## Uncharacterized protein (PADG_04288), Paracoccidioides brasiliensis [C1GAK2]

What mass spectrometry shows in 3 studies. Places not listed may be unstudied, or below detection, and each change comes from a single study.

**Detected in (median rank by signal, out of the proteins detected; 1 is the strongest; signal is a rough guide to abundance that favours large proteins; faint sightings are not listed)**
  yeast cells; no. 8 of 1200 (1 study)
  cultured cells; no. 11 of 1000 (2 studies, 10 to 12)

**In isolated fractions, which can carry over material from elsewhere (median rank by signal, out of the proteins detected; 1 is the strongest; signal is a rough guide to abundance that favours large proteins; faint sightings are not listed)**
  cultured cells, extracellular vesicles; no. 62 of 660 (1 study)